## Zea mays Tubulin alpha-6 chain (TUBA6) [P33627]

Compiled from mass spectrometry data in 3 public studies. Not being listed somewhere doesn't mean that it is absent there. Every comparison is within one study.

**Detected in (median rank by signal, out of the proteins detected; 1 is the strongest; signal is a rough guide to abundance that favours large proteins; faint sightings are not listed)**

• embryo; #320 of 1700 (1 study)
• root; #290 of 1000 (2 studies, 240 to 340)
• leaf; #790 of 1500 (1 study)
• callus; #980 of 1400 (1 study)

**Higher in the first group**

• leaves of popcorn maize seedlings of the osmotic-tolerant inbred line 1824-2; PEG osmotic stress vs control in tolerant line: 3.6x (n=3)
• leaves of popcorn maize seedlings of the osmotic-sensitive inbred line 1877-3; PEG osmotic stress vs control in sensitive line: 3.6x (n=3)

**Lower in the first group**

• callus induced in culture from immature zygotic embryos of maize Tuxpeño VS-535 vs immature zygotic embryos of maize Tuxpeño VS-535; callus induced from immature embryo (one month) vs immature embryo: 3.6x (n=3)
• callus induced in culture from mature zygotic embryos of maize Tuxpeño VS-535 vs mature zygotic embryos of maize Tuxpeño VS-535; callus induced from mature embryo (one month) vs mature embryo: 2.5x (n=3)